## Probable quinol oxidase subunit 3 (qoxC) in Staphylococcus aureus

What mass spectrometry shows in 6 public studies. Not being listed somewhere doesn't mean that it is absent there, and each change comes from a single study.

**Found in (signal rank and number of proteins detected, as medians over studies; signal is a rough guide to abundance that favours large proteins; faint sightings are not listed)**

* cultured cells; #1000 of 1600 (2 studies, 680 to 1300)

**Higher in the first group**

* S. aureus Newman cultured in TSB; crizotinib (0.5x MIC, 2 h) vs untreated: 37x (n=3)
* cells of Staphylococcus aureus USA300 LAC grown in TSB; 16 h vs 3 h of growth: 1.7x (n=4)

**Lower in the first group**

* Staphylococcus aureus USA300 LAC wild-type cells grown in TSB; 500 µM 2,2-dipyridyl (6 h) vs untreated: 2.2x (n=3)
* Staphylococcus aureus USA300 Lac (JE2) cells; 6 µM L15 (5 h) vs DMSO: 1.8x (n=4)
* Staphylococcus aureus USA300 JE2 cultures in BHI broth; cefazolin (16 µg/mL) vs untreated: 2.3x (n=3)

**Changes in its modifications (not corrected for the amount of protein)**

* S2 phosphorylation (Q2FZK1): Staphylococcus aureus cultures exposed to acidic DMEM; stp deletion vs wild type: 3.6x lower (n=4)
* S2 phosphorylation (Q2FZK1): Staphylococcus aureus cultures exposed to acidic DMEM; pknB deletion vs wild type: 4x lower (n=4)